## lact-3 Beta-lactamase domain-containing protein in Caenorhabditis elegans

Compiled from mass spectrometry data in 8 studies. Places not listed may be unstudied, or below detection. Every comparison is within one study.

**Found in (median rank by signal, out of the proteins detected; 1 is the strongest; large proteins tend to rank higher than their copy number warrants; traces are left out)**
whole body — #1800 of 5200 (2 studies, 910 to 2800)
young adult — #2000 of 5400 (1 study)
intestine — #1400 of 2100 (1 study)
whole animal — #3200 of 5500 (2 studies, 3000 to 3400)
whole organism — #3500 of 5300 (1 study)

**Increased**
added Sip1 vs no added chaperone — insoluble fraction of lysate from non-synchronized hsp-17 deletion Caenorhabditis elegans heated at 37 °C — 5.8x (n=4)

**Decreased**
added Sip1 vs no added chaperone — soluble fraction of lysate from non-synchronized hsp-17 deletion Caenorhabditis elegans heated at 37 °C — 1.9x (n=4)

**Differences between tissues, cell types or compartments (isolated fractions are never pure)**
gonad vs intestine, single-worm tissue — Caenorhabditis elegans — quantified only in intestine, 1 worm (n=6)
gonad vs intestine, tissue pooled from five worms — Caenorhabditis elegans — quantified only in intestine, 5 worms (n=4)
gonad vs intestine — Caenorhabditis elegans — quantified only in intestine (n=3)